RAB, member of RAS oncogene family like 2 (Rabl2) in Rattus norvegicus

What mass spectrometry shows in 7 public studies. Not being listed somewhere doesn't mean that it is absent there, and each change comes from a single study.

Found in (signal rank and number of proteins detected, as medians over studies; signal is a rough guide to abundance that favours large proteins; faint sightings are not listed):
• INS-1E cells	no. 2500 of 10000 (1 study)
• testis	no. 2000 of 4400 (2 studies, 1800 to 2200)
• heart primordium	no. 4000 of 7200 (1 study)
• frontal cortex	no. 4000 of 6700 (1 study)
• spinal cord	no. 4500 of 6700 (2 studies, 4100 to 4900)

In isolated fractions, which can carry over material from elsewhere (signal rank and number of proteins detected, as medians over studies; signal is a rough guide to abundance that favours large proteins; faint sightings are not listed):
• INS-1E cells, cytoplasm	no. 1200 of 6800 (1 study)

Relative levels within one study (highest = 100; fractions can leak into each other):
• testis 100, kidney 16
• fractions of INS-1E cells: cytoplasm 100, whole 34, nucleus 24

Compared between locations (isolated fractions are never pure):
• Rattus norvegicus INS-1E cells; cytoplasm vs total lysate: 2.3× higher (n=3)
• Rattus norvegicus; testis vs kidney: 6.5× higher (n=4)